Title: Nicotinamide mononucleotide

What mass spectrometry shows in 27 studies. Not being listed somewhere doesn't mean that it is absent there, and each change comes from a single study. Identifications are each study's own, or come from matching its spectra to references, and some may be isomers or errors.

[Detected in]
• liver (Mus musculus); 5 studies
• feces (Homo sapiens); 2 studies
• heart (Mus musculus); 2 studies
• eggs (Aedes albopictus); 1 study
• whole animal (Aphaenogaster picea); 1 study
• cultured cells (Candida albicans); 1 study
• larva (Danio rerio); 1 study
• pancreas (Homo sapiens); 1 study
• HT-29 cells (Homo sapiens); 1 study
• breast milk (Homo sapiens); 1 study
• HOG cells (Homo sapiens); 1 study
• blood (Homo sapiens); 1 study
• blood plasma (Homo sapiens); 1 study
• amniotic fluid (Homo sapiens); 1 study
• esophagus (Homo sapiens); 1 study
• red blood cells (Homo sapiens); 1 study
• red blood cells (Homo sapiens with Babesia divergens); 1 study
• cecal contents (Mus musculus with Bacteroides thetaiotaomicron); 1 study
• cecal contents (Mus musculus with Clostridium sporogenes); 1 study
• feces (Mus musculus with Bacteroides thetaiotaomicron); 1 study
• feces (Mus musculus with Clostridium sporogenes); 1 study
• urine (Mus musculus with Anaerostipes sp.); 1 study
• urine (Mus musculus with Citrobacter portucalensis); 1 study
• small intestine (Mus musculus); 1 study
• kidney (Mus musculus); 1 study
• MPNST cell lines (Mus musculus); 1 study
• adult female worms (Schistosoma mansoni); 1 study
• blood plasma (Tamiasciurus hudsonicus); 1 study
• endosperm (Zea mays); 1 study

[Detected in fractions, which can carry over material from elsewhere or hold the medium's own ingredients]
• breast milk, fat fraction (Homo sapiens); 1 study
• breast milk, skim fraction (Homo sapiens); 1 study
• erythrocyte culture medium, culture medium (Homo sapiens); 1 study
• erythrocyte culture medium, culture medium (Homo sapiens with Babesia divergens); 1 study

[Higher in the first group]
• cecal contents of adult male Swiss Webster mice | Bacteroides thetaiotaomicron mono-colonization vs germ-free | 9.5-fold (n=4)
• feces of adult male Swiss Webster mice | Bacteroides thetaiotaomicron mono-colonization vs germ-free | 12-fold (n=4)
• human HOG oligodendroglioma cells expressing IDH1 R132H | BAY 2402234 vs DMSO, in IDH1 R132H cells | 1.6-fold (n=8)
• human HOG oligodendroglioma cells expressing IDH1 R132H vs human HOG oligodendroglioma cells expressing empty vector | IDH1 R132H vs empty vector, both with DMSO | 3.1-fold (n=8)
• liver of adult mice with AAV-mediated hepatocyte Cox10 deletion or floxed controls | Cox10 knockout vs Cox10 floxed control | 1.8-fold (n=5)

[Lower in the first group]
• esophageal mucosa tissue from people with or without esophageal squamous cell carcinoma | early stage ESCC tumour vs normal tissue | 2.1-fold (n=16)
• liver of adult male and female C57BL/6J mice | high-fat diet vs normal chow diet | 1.6-fold (n=39)